**TLR3 stimulation and the lipidome of TRIF-deficient mouse bone marrow-derived macrophages**

Bone marrow-derived macrophages from TRIF-deficient C57BL/6J mice were stimulated with a TLR3 ligand for 48 hours and compared with TRIF-deficient cells that got only a medium change. TLR3 is thought to signal only through TRIF, yet in these TRIF-deficient cells the ligand still raised many lipids, mostly triacylglycerols. Lipids were quantified by shotgun lipidomics and normalized to cell number.

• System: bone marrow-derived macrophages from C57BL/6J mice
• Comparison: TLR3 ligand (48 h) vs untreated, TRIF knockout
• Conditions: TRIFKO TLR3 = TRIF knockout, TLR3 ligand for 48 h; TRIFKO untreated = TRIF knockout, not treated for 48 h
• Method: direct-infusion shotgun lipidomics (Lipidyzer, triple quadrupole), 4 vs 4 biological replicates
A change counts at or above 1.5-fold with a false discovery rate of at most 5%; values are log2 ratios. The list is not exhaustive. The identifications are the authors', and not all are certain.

Of 364 compounds tested, 245 were higher and 2 lower in “TRIFKO TLR3” than in “TRIFKO untreated”.

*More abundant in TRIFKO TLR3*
molecule,log2 ratio,replicates agreeing
TG 16:0_31:0,+3.1,4/4
TG 18:0_31:0,+2.5,4/4
TG 16:0_33:0,+2.4,4/4
TG 18:1_31:0,+2.4,4/4
TG 16:0_33:1,+2.4,4/4
PC 16:0/14:1,+2.4,4/4
TG 16:0_30:0,+2.2,4/4
TG 16:0_32:0,+2.1,4/4
TG 18:0_33:0,+2.1,4/4
DG 16:0_16:0,+2.0,3/3
TG 18:0_33:1,+2.0,4/4
TG 15:0_34:1,+2.0,4/4
PE 16:0/18:2,+1.9,4/4
TG 14:0_32:0,+1.9,4/4
PE 16:0/16:1,+1.9,4/4
TG 16:0_36:7,+1.9,4/4
TG 18:0_30:0,+1.9,4/4
TG 16:0_35:0,+1.8,4/4
PE O-16:0/18:0,+1.8,4/4
TG 14:0_34:1,+1.8,4/4
TG 16:0_32:1,+1.8,4/4
TG 18:1_35:0,+1.8,4/4
PE 16:0/20:4,+1.8,4/4
TG 18:1_33:1,+1.8,4/4
PE 16:0/22:4,+1.7,4/4
TG 18:1_33:0,+1.7,4/4
TG 18:0_32:0,+1.7,4/4
PE O-16:0/16:0,+1.7,4/4
TG 16:0_34:0,+1.7,4/4
DG 16:1_18:0,+1.7,3/3
TG 14:0_34:0,+1.7,4/4
CE 18:1,+1.7,4/4
TG 20:1_32:0,+1.6,4/4
TG 16:0_35:1,+1.6,4/4
CE 14:0,+1.6,4/4
PE 16:0/22:6,+1.6,3/3
PE 18:0/16:1,+1.6,4/4
TG 17:0_32:0,+1.6,4/4
TG 18:1_30:0,+1.6,4/4
PE O-16:0/20:1,+1.5,4/4
PE O-16:0/18:1,+1.5,4/4
CE 18:0,+1.5,4/4
PC 18:0/16:1,+1.5,4/4
PE 18:0/18:2,+1.4,4/4
TG 16:0_34:1,+1.4,4/4
PC 14:0/14:0,+1.4,4/4
TG 16:0_34:2,+1.4,4/4
DG 18:0_18:1,+1.4,4/4
TG 16:1_32:0,+1.4,4/4
TG 18:0_35:1,+1.4,4/4
TG 18:1_32:0,+1.4,4/4
PE 14:0/18:1,+1.4,4/4
PE O-16:0/16:1,+1.3,4/4
TG 17:0_34:0,+1.3,4/4
TG 16:0_36:0,+1.3,4/4
PC 16:0/18:2,+1.3,4/4
LPE 16:0,+1.3,4/4
DG 16:0_18:1,+1.3,4/4
PC 17:0/16:1,+1.3,4/4
PC 14:0/18:2,+1.3,4/4
PE 17:0/20:4,+1.3,2/2
PC 16:0/20:5,+1.3,4/4
PE 18:1/14:1,+1.3,4/4
PE 18:0/22:4,+1.3,4/4
PC 14:0/18:1,+1.3,4/4
PE P-14:0/18:1,+1.3,4/4
HexCer 18:1;O2/16:0,+1.3,4/4
TG 14:0_36:1,+1.3,4/4
PE O-18:0/16:1,+1.2,4/4
PC 16:0/16:1,+1.2,4/4
TG 16:1_34:0,+1.2,4/4
DG 16:0_16:1,+1.2,4/4
PC 15:0/16:1,+1.2,4/4
PE 16:0/18:1,+1.2,4/4
PE O-18:0/18:2,+1.2,4/4
TG 16:0_35:2,+1.2,4/4
TG 17:0_34:1,+1.2,4/4
PE O-16:0/20:2,+1.2,4/4
PC 14:0/16:1,+1.2,4/4
TG 18:1_32:1,+1.2,4/4
PE 16:0/20:1,+1.2,4/4
PE 17:0/22:6,+1.2,2/2
TG 18:0_34:0,+1.2,4/4
TG 22:6_32:0,+1.2,4/4
PE 17:0/18:1,+1.2,2/2
CE 16:1,+1.2,4/4
LPC 16:1,+1.2,4/4
PC 16:0/18:3,+1.1,4/4
TG 18:1_35:1,+1.1,4/4
PE 18:0/20:4,+1.1,4/4
Cer 18:1;O2/24:0,+1.1,4/4
PC 16:0/18:1,+1.1,4/4
TG 16:0_38:2,+1.1,4/4
Cer 18:1;O2/16:0,+1.1,4/4
PE 18:1/16:1,+1.1,4/4
TG 20:1_34:0,+1.1,4/4
LPE 17:0,+1.1,4/4
Cer 18:0;O2/24:0,+1.1,4/4
LPE 16:1,+1.1,4/4
TG 18:0_32:1,+1.1,4/4
CE 16:0,+1.1,4/4
LPE 18:1,+1.1,4/4
PE O-18:0/18:0,+1.1,4/4
PC 20:0/18:1,+1.1,4/4
TG 16:1_34:1,+1.1,4/4
TG 16:0_36:1,+1.1,4/4
TG 14:0_36:2,+1.1,4/4
PC 18:0/18:2,+1.1,4/4
PC 17:0/18:1,+1.1,4/4
PE 18:1/18:2,+1.1,4/4
TG 18:0_36:0,+1.1,4/4
PE O-18:0/18:1,+1.1,4/4
PE 16:0/20:2,+1.1,4/4
PE 18:0/22:6,+1.1,3/3
PC 16:0/22:6,+1.0,4/4
PE P-16:0/20:1,+1.0,4/4
CE 22:5,+1.0,4/4
PE P-16:0/18:1,+1.0,4/4
LPE 18:0,+1.0,4/4
TG 16:0_38:1,+1.0,4/4
TG 16:0_37:2,+1.0,4/4
PC 14:0/20:4,+1.0,4/4
TG 18:0_34:1,+1.0,4/4
TG 16:0_37:1,+1.0,4/4
PC 16:0/20:1,+1.0,4/4
TG 12:0_34:1,+1.0,4/4
TG 16:1_32:1,+1.0,2/2
PE 18:2/16:1,+1.0,4/4
Cer 18:1;O2/22:0,+1.0,4/4
PC 18:0/18:1,+1.0,4/4
PE 18:0/16:0,+1.0,4/4
TG 16:0_36:2,+1.0,4/4
TG 20:1_34:1,+1.0,4/4
CE 22:6,+1.0,4/4
PE O-16:0/18:2,+1.0,4/4
PE O-16:0/22:4,+1.0,4/4
HexCer with a 24:0 acyl chain,+1.0,4/4
PE O-16:0/22:6,+1.0,3/3
PC 18:0/20:1,+0.9,4/4
PE P-16:1/18:1,+0.9,4/4
CE 20:5,+0.9,2/2
TG 16:0_36:3,+0.9,4/4
TG 18:1_34:0,+0.9,4/4
PE P-16:0/18:0,+0.9,4/4
PC 14:0/20:1,+0.9,3/3
Cer 18:0;O2/16:0,+0.9,4/4
TG 18:1_34:1,+0.9,4/4
PC 14:0/20:3,+0.9,4/4
PC 18:1/16:1,+0.9,4/4
PE P-16:0/22:4,+0.9,4/4
Cer 18:1;O2/18:0,+0.9,4/4
TG 16:0_38:5,+0.9,4/4
HexCer with a 22:0 acyl chain,+0.9,4/4
TG 14:1_34:1,+0.9,4/4
TG 12:0_36:1,+0.9,4/4
PC 18:0/18:0,+0.9,4/4
PE P-16:0/16:1,+0.9,4/4
PC 16:0/20:2,+0.9,4/4
PE 18:0/18:1,+0.9,4/4
PE P-18:0/18:0,+0.9,4/4
SM 18:1;O2/16:0,+0.8,4/4
SM 18:1;O2/14:0,+0.8,4/4
PE O-18:0/20:4,+0.8,4/4
PC 16:0/22:5,+0.8,4/4
PC 16:0/20:3,+0.8,4/4
DG 16:1_18:1,+0.8,4/4
PC 15:0/18:1,+0.8,4/4
TG 18:0_34:2,+0.8,4/4
PE 18:1/20:4,+0.8,4/4
SM 18:1;O2/20:0,+0.8,4/4
PE 18:2/18:2,+0.8,4/4
DG 18:1_20:2,+0.8,2/2
TG 17:0_36:1,+0.8,4/4
PE 18:0/17:0,+0.8,2/2
SM 18:1;O2/26:0,+0.8,4/4
TG 18:1_37:2,+0.8,2/2
Hex2Cer 24:0,+0.8,3/3
PE O-18:0/22:6,+0.8,3/3
PE O-18:0/20:1,+0.8,4/4
Cer 18:1;O2/20:0,+0.7,4/4
TG 16:0_38:4,+0.7,3/3
PC 16:0/20:4,+0.7,4/4
TG 22:6_34:1,+0.7,4/4
CE 20:4,+0.7,4/4
PC 18:1/20:1,+0.7,4/4
TG 16:1_36:1,+0.7,4/4
PE 18:1/22:4,+0.7,4/4
Cer 18:0;O2/24:1,+0.7,4/4
TG 22:5_34:0,+0.7,3/3
DG 18:1_18:1,+0.7,4/4
TG 17:0_36:2,+0.7,3/3
PE 15:0/18:1,+0.7,2/2
HexCer 18:1;O2/20:0,+0.7,4/4
PE O-16:0/22:1,+0.7,4/4
TG 16:1_36:2,+0.7,4/4
PE P-16:0/18:2,+0.7,4/4
TG 22:6_36:2,+0.7,3/3
TG 18:1_36:0,+0.7,4/4
TG 22:6_34:0,+0.7,3/3
PC 18:2/16:1,+0.7,4/4
PC 16:0/22:4,+0.7,4/4
LPC 18:1,+0.7,4/4
SM 18:1;O2/24:0,+0.7,4/4
TG 16:1_36:0,+0.7,3/3
PE 18:0/18:0,+0.7,4/4
TG 18:0_36:1,+0.7,4/4
TG 18:1_34:2,+0.7,4/4
PE P-16:0/22:6,+0.7,3/3
PE 18:1/18:1,+0.7,4/4
TG 16:0_38:3,+0.7,4/4
PE O-18:0/22:4,+0.7,4/4
PE P-16:0/20:2,+0.7,4/4
TG 20:3_34:1,+0.7,2/2
SM 18:1;O2/18:1,+0.7,4/4
TG 20:1_36:1,+0.7,4/4
PC 16:0/18:0,+0.7,4/4
LPC 16:0,+0.7,4/4
PE 18:0/20:1,+0.6,4/4
PC 18:1/18:2,+0.6,4/4
TG 22:6_36:1,+0.6,3/3
CE 18:2,+0.6,4/4
TG 12:0_24:0,+0.6,4/4
CE 20:3,+0.6,4/4
TG 18:2_34:1,+0.6,4/4
Cer 18:1;O2/22:1,+0.6,4/4
DG 16:0_18:2,+0.6,3/3
TG 20:4_34:0,+0.6,4/4
PE 18:1/22:6,+0.6,3/3
DG 18:0_18:2,+0.6,3/3
SM 18:1;O2/22:0,+0.6,4/4
PE 18:0/20:2,+0.6,4/4
PE O-16:0/20:4,+0.6,4/4
TG 12:0_36:2,+0.6,4/4
SM 18:1;O2/20:1,+0.6,4/4
FA 14:1,+0.6,4/4
PE P-18:0/18:1,+0.6,4/4
FA 12:0,+0.6,4/4

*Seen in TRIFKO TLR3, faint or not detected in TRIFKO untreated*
name,replicates detected
PC 18:1/14:1,4/4
PC 18:0/14:1,4/4
PE 18:0/14:1,4/4
TG 15:0_34:0,4/4
TG 15:0_36:1,4/4
TG 15:0_32:0,4/4
TG 20:0_32:0,4/4
TG 20:1_32:1,4/4

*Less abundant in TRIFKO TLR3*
metabolite,log2 ratio,replicates agreeing
PE P-18:1/16:0,-1.1,4/4
PE P-18:0/16:0,-0.6,4/4

Triacylglycerols still rise, though less steeply than with the TLR2 or TLR4 ligands. Synthetic double-stranded RNA can also be detected by cytosolic sensors that do not need TRIF, which may explain the residual response.